== Human plasma metabolites after 71 hours of low-dose glucagon infusion versus pre-infusion baseline, HILIC negative mode ==

Healthy adults with overweight or obesity stayed as inpatients and received a continuous intravenous glucagon infusion at 12.5 ng/kg/min for 72 hours, ramped up over the first 4 hours. Plasma taken after an overnight fast just before the infusion was compared with fasted plasma near the end of it. Glucagon acts mainly on the liver, where it raises glucose output and drives gluconeogenesis from amino acids, fatty acid oxidation and ketone body production.

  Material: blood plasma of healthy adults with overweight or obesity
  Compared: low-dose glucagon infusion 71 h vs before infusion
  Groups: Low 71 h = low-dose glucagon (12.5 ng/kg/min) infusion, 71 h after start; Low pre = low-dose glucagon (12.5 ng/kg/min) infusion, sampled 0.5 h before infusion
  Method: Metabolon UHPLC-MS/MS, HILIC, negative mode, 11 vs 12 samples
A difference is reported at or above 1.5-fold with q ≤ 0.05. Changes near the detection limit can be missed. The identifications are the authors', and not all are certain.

Of 106 compounds compared, 5 were higher and 7 lower in “Low 71 h” than in “Low pre”.

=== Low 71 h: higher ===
3-Hydroxybutyric acid: 2.9-fold, 10/11 agree; N-Formylanthranilic acid: 1.8-fold, 10/11 agree; Mannose: 1.7-fold, 11/11 agree; Homocitrulline: 1.7-fold, 11/11 agree; Azelaic acid: 1.5-fold, 10/11 agree.

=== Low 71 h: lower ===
Glycerophosphoglycerol: 4.2-fold, 11/11 agree; 2,3-Dihydroxybutyric acid: 2.9-fold, 11/11 agree; S-Methylcysteine: 2.3-fold, 9/11 agree; Pentonic acid (tentative): 1.9-fold, 11/11 agree; N-Acetylglutamine: 1.8-fold, 11/11 agree; 2,3-Dihydroxyisovaleric acid: 1.7-fold, 11/11 agree; Guanidoacetic acid: 1.5-fold, 11/11 agree.

The ketone body 3-hydroxybutyrate rose about threefold, in line with glucagon's ketogenic action. Several amino acid derivatives fell, including guanidinoacetate and N-acetylglutamine, which fits increased hepatic amino acid use. The strongest single change was a sevenfold rise in chiro-inositol.